## mig-6 (Zinc-containing alcohol dehydrogenase) in Neurospora crassa

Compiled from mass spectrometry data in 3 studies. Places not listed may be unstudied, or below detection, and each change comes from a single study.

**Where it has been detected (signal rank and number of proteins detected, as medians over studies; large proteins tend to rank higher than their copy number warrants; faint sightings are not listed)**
* conidia	rank 5 of 3600 (1 study)
* mycelium	rank 27 of 3600 (1 study)
* cultured cells	rank 210 of 3200 (2 studies, 48 to 370)